ODR4 (Protein odr-4 homolog), Homo sapiens (entries 1 to 257 of 514)

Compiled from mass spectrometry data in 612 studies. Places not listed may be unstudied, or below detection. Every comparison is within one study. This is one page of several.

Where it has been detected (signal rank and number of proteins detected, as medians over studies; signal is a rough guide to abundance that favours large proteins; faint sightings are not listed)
• OV231 cells | #1000 of 7200 (1 study)
• NUGC-4 cells | #700 of 2300 (1 study)
• MKN45 cells | #890 of 2400 (1 study)
• pancreas | #1200 of 4500 (5 studies, 1200 to 3600)
• proximal tubular epithelial cells | #1500 of 6400 (1 study)
• astrocytes | #1500 of 5600 (1 study)
• MCF7 and T47D cells | #1800 of 7400 (1 study)
• cultured adipocytes | #1600 of 6000 (1 study)
• PEO1 cells | #1700 of 6300 (1 study)
• astrocytes (Homo sapiens with Human immunodeficiency virus 1 with Severe acute respiratory syndrome coronavirus 2) | #1600 of 5600 (1 study)
• Huh7 cells (Homo sapiens with MERS coronavirus) | #1800 of 6900 (1 study)
• astrocytes (Homo sapiens with Severe acute respiratory syndrome coronavirus 2) | #1700 of 5600 (1 study)
• fibroblasts (Homo sapiens with Human betaherpesvirus 5) | #1900 of 6900 (1 study)
• germinal vesicle oocytes | #1700 of 6000 (1 study)
• N/TERT-1 keratinocytes | #2000 of 6900 (1 study)
• articular chondrocytes | #2000 of 7200 (1 study)
• 2-cell embryo | #1900 of 6100 (1 study)
• exocrine pancreas parenchyma | #1900 of 5900 (1 study)
• HCCLM3 cells | #1900 of 5800 (1 study)
• U-87 MG cells | #2100 of 7400 (3 studies, 1200 to 3100)
• exocrine pancreas | #1900 of 5800 (2 studies, 1700 to 2200)
• liver spheroids | #1900 of 5900 (1 study)
• cultured cancer cells | #2300 of 8300 (1 study)
• A673 cells | #2000 of 6300 (1 study)
• MEL202 R625G-DEG cells | #2200 of 7900 (1 study)
• OV81.2 cells | #2100 of 7200 (1 study)
• organotypic epidermis | #2100 of 6700 (1 study)
• NCI-H929 cells | #2400 of 8500 (1 study)
• HBLAK cells | #1300 of 2400 (1 study)
• BT-20 cells | #2400 of 8100 (1 study)
• hepatocytes | #1700 of 4300 (6 studies, 910 to 2200)
• oocytes | #1200 of 1900 (1 study)
• midbrain organoids | #2100 of 6300 (1 study)
• D283 Med cells | #2600 of 9600 (1 study)
• adrenal gland | #2100 of 6300 (3 studies, 2000 to 3100)
• iPSC-derived retinal pigment epithelium | #2300 of 7600 (1 study)
• SU.86.86 cells | #2400 of 7900 (1 study)
• urothelial cells | #2300 of 7500 (1 study)
• hepatic stellate cells | #2200 of 6400 (1 study)
• THP-1 macrophages (Homo sapiens with Vaccinia virus) | #2300 of 7200 (1 study)
• iPSC-derived neural cells | #2500 of 8300 (1 study)
• iPSC-derived endothelial cells | #2200 of 6700 (1 study)
• H460 cells | #2200 of 6500 (1 study)
• placenta barrier model | #2300 of 7000 (1 study)
• MO3.13 cells | #1100 of 1700 (1 study)
• urothelial cells (Homo sapiens with BK polyomavirus) | #2400 of 7500 (1 study)
• GSC456 glioblastoma stem cells | #2300 of 7000 (1 study)
• ovarian tumor | #2400 of 7300 (3 studies, 2000 to 5000)
• LM3 cells | #2100 of 5300 (1 study)
• valve interstitial cells | #2500 of 7600 (1 study)
• subcutaneous adipose tissue | #1800 of 3900 (1 study)
• pancreatic cancer cells | #2200 of 6300 (3 studies, 1900 to 3800)
• patient-derived tumoroids | #2300 of 6600 (1 study)
• renal proximal tubular epithelial cells (Homo sapiens with BK polyomavirus) | #2500 of 7500 (1 study)
• SNU-C5 cells (Homo sapiens with Escherichia coli) | #2700 of 9100 (1 study)
• renal proximal tubular epithelial cells | #2500 of 7500 (1 study)
• white matter | #2400 of 6900 (1 study)
• MRC-5 cells | #2200 of 5900 (1 study)
• kidney tubulointerstitium | #2400 of 6800 (1 study)
• SNU-C5 cells | #2600 of 8000 (1 study)
• PNT1A cells | #2100 of 5300 (1 study)
• PSN1 cells | #2800 of 8900 (1 study)
• microglia | #2500 of 7200 (1 study)
• A-498 cells | #2500 of 7400 (1 study)
• MRC-5 cells (Homo sapiens with Simian adenovirus Y25 with Severe acute respiratory syndrome coronavirus 2) | #2300 of 5900 (1 study)
• glioblastoma stem cells | #1500 of 2500 (1 study)
• A549 cells (Homo sapiens with Influenza A virus) | #2800 of 8800 (2 studies, 2200 to 3500)
• liver | #2100 of 4900 (15 studies, middle half 1900 to 2800)
• GP2d cells | #2400 of 6200 (1 study)
• T47D cells | #2300 of 5700 (4 studies, 2100 to 3000)
• bile duct | #2100 of 4600 (1 study)
• craniopharyngioma | #1800 of 3600 (1 study)
• skin organoid epidermis | #2600 of 7100 (1 study)
• SK-BR-3 cells | #2300 of 5600 (3 studies, 1400 to 3100)
• differentiated neural progenitor cells | #2400 of 5900 (1 study)
• BJ fibroblasts | #1500 of 2500 (1 study)
• placental villi (Homo sapiens with Zika virus) | #1800 of 3200 (1 study)
• NCI-H660 cells | #3000 of 9500 (1 study)
• sperm | #2600 of 6800 (2 studies, 1900 to 3300)
• OVCAR-3 cells | #2900 of 8700 (2 studies, 1400 to 4400)
• cervical squamous cell carcinoma cells | #2500 of 6300 (1 study)
• primary hepatocytes | #2300 of 5400 (2 studies)
• LM2 cells | #2700 of 7400 (1 study)
• kidney tubular epithelial cells | #3000 of 9200 (1 study)
• Huh7 cells (Homo sapiens with Severe acute respiratory syndrome coronavirus 2) | #2800 of 7600 (1 study)
• cultured breast cell line | #2700 of 6900 (1 study)
• bronchial epithelial cells | #2200 of 4600 (2 studies, 1300 to 3000)
• SU-DIPGXIII cells | #1600 of 2600 (1 study)
• placental villi | #1800 of 3200 (1 study)
• iPSC-derived neuronal cells | #2800 of 7600 (1 study)
• SW1463 cells | #3000 of 8600 (1 study)
• 1BR3-hTERT cells | #2800 of 7400 (1 study)
• OE33 cells | #2400 of 5500 (1 study)
• HT-1080 cells | #2900 of 8200 (3 studies, 2300 to 3300)
• ARPE-19 cells | #3000 of 8300 (1 study)
• skeletal muscle myotubes | #1900 of 3400 (2 studies, 1800 to 2000)
• pancreatic neuroendocrine neoplasm | #2700 of 7000 (1 study)
• Capan-2 cells | #2300 of 4900 (1 study)
• iPSC-derived astrocytes (Homo sapiens with JC polyomavirus) | #2900 of 7600 (1 study)
• NBL-S cells | #2100 of 3900 (1 study)
• SW1990 cells | #2800 of 7000 (1 study)
• granulosa cells | #2400 of 5200 (2 studies, 2000 to 2800)
• MDA-MB-231-LM2 cells | #2500 of 5600 (1 study)
• A549 cells (Homo sapiens with Simian adenovirus Y25 with Severe acute respiratory syndrome coronavirus 2) | #2600 of 6400 (1 study)
• pancreatic islets | #2300 of 4700 (3 studies, 1100 to 2400)
• KBM-7 cells | #2900 of 7500 (1 study)
• gastric cancer cell lines | #2900 of 7500 (1 study)
• THP-1 macrophages | #2500 of 5600 (3 studies, 2300 to 3200)
• Ishikawa cells | #2800 of 6800 (1 study)
• fibroblasts | #2800 of 7000 (4 studies, 2600 to 3400)
• breast tumor | #2300 of 4600 (3 studies, 1600 to 2700)
• Calu-3 cells | #2900 of 7400 (2 studies, 2600 to 3300)
• H441 cells | #3000 of 7700 (2 studies, 2800 to 3100)
• K562 cells | #2800 of 6900 (15 studies, middle half 2600 to 3800)
• iPSC-derived cardiac cells | #2800 of 6800 (1 study)
• iPSC-derived macrophages | #2900 of 7200 (2 studies, 2300 to 3400)
• Calu-3 cells (Homo sapiens with Severe acute respiratory syndrome coronavirus 2) | #2900 of 7400 (4 studies, 2300 to 3200)
• colon mucosa | #2400 of 4900 (1 study)
• Panc 10.05 cells | #2500 of 5500 (1 study)
• bone marrow plasma cells | #2400 of 4900 (2 studies, 1500 to 3300)
• pericytes | #2800 of 6500 (1 study)
• skin fibroblasts | #2800 of 6700 (2 studies, 2600 to 3100)
• keratinocytes | #2200 of 4100 (2 studies, 1800 to 2700)
• low-grade serous ovarian cancer cells | #2000 of 3400 (1 study)
• MIA PaCa-2 cells | #2900 of 6800 (5 studies, 2400 to 3800)
• Hep3B2.1-7 cells | #2800 of 6600 (1 study)
• interventricular septum | #2600 of 5400 (1 study)
• NB1 cells | #3200 of 8300 (2 studies, 2700 to 3700)
• neural stem cells | #3200 of 8400 (2 studies, 3100 to 3300)
• A549-ACE2 cells (Homo sapiens with Severe acute respiratory syndrome coronavirus 2) | #2700 of 6000 (2 studies, 1900 to 3600)
• U2OS cells | #3000 of 7000 (10 studies, middle half 2800 to 4700)
• Caco-2 cells | #2700 of 6000 (4 studies, 560 to 3200)
• pancreatic tumor | #3200 of 8200 (2 studies, 2900 to 3600)
• BE(2)-C cells | #3100 of 7400 (1 study)
• NCI-H292 cells | #2700 of 6000 (1 study)
• femoral artery | #2100 of 3600 (1 study)
• iPSC-derived cardiomyocytes | #2900 of 6500 (3 studies, 2700 to 3000)
• SNU-423 cells | #2900 of 6600 (1 study)
• A549-ACE2 cells | #2800 of 6000 (2 studies, 1900 to 3600)
• Flp-In T-REx 293 cells | #3300 of 8300 (1 study)
• cancer cell lines | #3000 of 6900 (2 studies, 2500 to 3500)
• A549 cells | #3000 of 6700 (22 studies, middle half 2700 to 3600)
• 293T cells | #3100 of 7600 (1 study)
• aortic smooth muscle cells | #2600 of 5300 (1 study)
• induced pluripotent stem cells | #3200 of 7800 (11 studies, middle half 2900 to 4100)
• enteroids | #2900 of 6300 (1 study)
• neuroblastoma cells | #2200 of 3800 (1 study)
• KM12SM cells | #3000 of 6700 (1 study)
• embryonic stem cells | #3300 of 8100 (4 studies, 2900 to 3900)
• liver sinusoidal endothelial cells | #3000 of 6800 (1 study)
• JHOC-5 cells | #3000 of 6900 (2 studies, 2700 to 3400)
• lung microvascular endothelial cells | #2500 of 4600 (1 study)
• LNCaP AI cells | #3000 of 6700 (1 study)
• 293T cells (Homo sapiens with Severe acute respiratory syndrome coronavirus 2) | #3200 of 7600 (1 study)
• KYSE-270 cells | #3300 of 8300 (1 study)
• lung | #2800 of 5800 (5 studies, 2300 to 3900)
• MCF10A cells | #3100 of 7200 (5 studies, 2200 to 4400)
• iPSC-derived astrocytes | #3000 of 6800 (4 studies, 2300 to 4400)
• foreskin fibroblasts | #3200 of 7200 (1 study)
• BxPC-3 cells | #2200 of 3400 (2 studies)
• UM-UC-3 cells | #2700 of 5200 (1 study)
• TIG-3 cells | #3000 of 6700 (1 study)
• lung tumor | #3000 of 6600 (3 studies, 2200 to 4500)
• BT-474 cells | #3300 of 7700 (2 studies, 2400 to 4200)
• LS180 cells | #3900 of 11000 (1 study)
• limbal epithelial stem cells | #2400 of 4100 (1 study)
• KM12L4a cells | #2800 of 5600 (1 study)
• A549 cells (Homo sapiens with Human adenovirus C serotype 5) | #2800 of 5600 (1 study)
• HPAF-II cells | #2600 of 4900 (1 study)
• MCF-7 cells | #3200 of 7200 (13 studies, middle half 2600 to 3500)
• thoracic aorta | #3100 of 6800 (1 study)
• 451Lu cells | #2400 of 4000 (1 study)
• dermal fibroblasts | #2900 of 5900 (5 studies, 1300 to 4200)
• HFFF-TERT fibroblasts (Homo sapiens with human cytomegalovirus) | #3200 of 7300 (1 study)
• prostate cancer cells | #3500 of 8400 (2 studies, 3000 to 4000)
• Hs 578T cells | #2900 of 5800 (1 study)
• synovial membrane | #3200 of 7000 (1 study)
• NCI-H2030 cells | #2900 of 5600 (2 studies, 2600 to 3100)
• pancreatic tumor epithelium | #2200 of 3200 (1 study)
• MFM223 and MDA-MB-231 cells | #3200 of 6900 (1 study)
• mesenchymal stem cells | #3200 of 6900 (2 studies, 2100 to 4300)
• pericytes (Homo sapiens with Human immunodeficiency virus 1 with Severe acute respiratory syndrome coronavirus 2) | #3100 of 6500 (1 study)
• fibroblasts (Homo sapiens with Murine respirovirus) | #3300 of 7300 (1 study)
• induced neurons | #3400 of 7600 (3 studies, 2200 to 3500)
• right atrial appendage | #2400 of 3900 (1 study)
• HepG2 cells | #3300 of 7200 (15 studies, middle half 3000 to 3700)
• DKFZ-BT66 cells | #2900 of 5700 (1 study)
• skin tumor | #3100 of 6500 (1 study)
• LS174T cells | #3000 of 6000 (1 study)
• RC-K8 cells | #3400 of 7800 (1 study)
• BT-549 cells | #3300 of 7200 (2 studies, 2700 to 3900)
• induced hepatocytes | #3000 of 5900 (1 study)
• kidney | #2800 of 5200 (2 studies, 2500 to 3100)
• CuFi-5 cells | #2400 of 3700 (1 study)
• pericytes (Homo sapiens with Severe acute respiratory syndrome coronavirus 2) | #3100 of 6500 (1 study)
• liver metastasis | #3300 of 7000 (1 study)
• glioblastoma cells | #3300 of 7200 (3 studies, 2800 to 3600)
• testis | #3000 of 5700 (1 study)
• bone marrow mesenchymal stromal cells | #2700 of 4800 (2 studies, 2500 to 3000)
• MM.1S cells | #2900 of 5400 (5 studies, 2700 to 4000)
• AsPC-1 cells | #3200 of 6700 (1 study)
• UPMD2 cells | #2200 of 3200 (1 study)
• neural progenitor cells | #3400 of 7300 (3 studies, 2300 to 4700)
• SW620 cells | #3200 of 6800 (3 studies, 2800 to 3800)
• BT40 cells | #2700 of 4600 (1 study)
• Huh7 cells (Homo sapiens with SARS coronavirus) | #3200 of 6500 (1 study)
• cholangiocytes | #3400 of 7500 (1 study)
• telencephalic organoids | #3000 of 5900 (1 study)
• intestinal organoid monolayers (Homo sapiens with microbial community) | #3200 of 6300 (1 study)
• synovial fibroblasts | #3100 of 6000 (1 study)
• intestinal epithelial cell monolayers | #3000 of 5500 (1 study)
• AGS cells | #2900 of 5300 (3 studies, 2700 to 5100)
• CA1 region of hippocampus | #2900 of 5300 (1 study)
• MDA-MB-468 cells | #3300 of 6700 (3 studies, 2600 to 3600)
• TT cells | #3600 of 8100 (1 study)
• THP-1 cells | #2800 of 4900 (4 studies, 2000 to 4100)
• NCI-H1568 cells | #3400 of 7200 (1 study)
• HEK293T cells | #3400 of 7100 (15 studies, middle half 2900 to 4100)
• EGI-1 cells | #3100 of 5800 (1 study)
• bronchial epithelial cells (Homo sapiens with Severe acute respiratory syndrome coronavirus 2) | #3000 of 5400 (1 study)
• blood platelets | #2600 of 4100 (1 study)
• fibroblasts (Homo sapiens with human cytomegalovirus) | #3300 of 6600 (1 study)
• QH cells | #2400 of 3500 (1 study)
• monocyte-derived macrophages | #3100 of 5700 (5 studies, 1800 to 3700)
• Caco-2 cells (Homo sapiens with Severe acute respiratory syndrome coronavirus 2) | #3100 of 5900 (2 studies, 3100 to 3200)
• bronchial epithelial cells (Homo sapiens with Severe acute respiratory syndrome-related coronavirus) | #3000 of 5400 (1 study)
• colorectal tumor | #4100 of 10000 (1 study)
• urothelial tumoroids | #2500 of 3800 (1 study)
• VCaP cells | #3400 of 7100 (1 study)
• 1321N1 cells | #4300 of 11000 (1 study)
• prefrontal cortex | #3800 of 8500 (1 study)
• thyroid gland | #2600 of 4100 (2 studies, 2600 to 2700)
• RD cells | #3600 of 7700 (2 studies, 2800 to 4500)
• OKF6/TERT1 cells | #2700 of 4100 (1 study)
• HFFF2 cells (Homo sapiens with Human betaherpesvirus 5) | #3400 of 6800 (1 study)
• anterior lens capsule | #3100 of 5500 (1 study)
• 22Rv1 cells | #3200 of 6000 (4 studies, 1600 to 3400)
• SH-SY5Y cells | #3600 of 7500 (11 studies, middle half 2800 to 4400)
• MOLM-13 cells | #3400 of 6600 (2 studies, 2200 to 4600)
• pancreatic stroma | #3100 of 5300 (1 study)
• MDA-MB-231 cells | #3300 of 6000 (18 studies, middle half 2600 to 3800)
• LNCaP cells | #3400 of 6400 (4 studies, 3000 to 3600)
• right atrium | #3100 of 5200 (2 studies)
• JJN-3 cells | #3900 of 8400 (1 study)
• dermal microvascular endothelial cells | #3400 of 6500 (1 study)
• HFFF-TERT fibroblasts (Homo sapiens with Human betaherpesvirus 5) | #3600 of 7000 (2 studies, 3400 to 3700)
• MD55A3 cells | #3700 of 7700 (1 study)
• breast | #3500 of 6600 (2 studies, 3100 to 3800)
• colorectal cancer organoids | #3400 of 6300 (2 studies, 3000 to 3700)
• diffuse intrinsic pontine glioma cells | #2700 of 4100 (1 study)
• LS1034 cells | #3800 of 7900 (1 study)
• HL-60 cells | #3000 of 4800 (2 studies, 2300 to 3600)
• hippocampus | #3100 of 5300 (1 study)
• SCaBER cells | #3200 of 5400 (1 study)
• nasal mucosa | #2700 of 4000 (1 study)
• HUVEC | #3700 of 7500 (4 studies, 3100 to 4700)
• SW480 cells | #3800 of 7900 (5 studies, 3500 to 4400)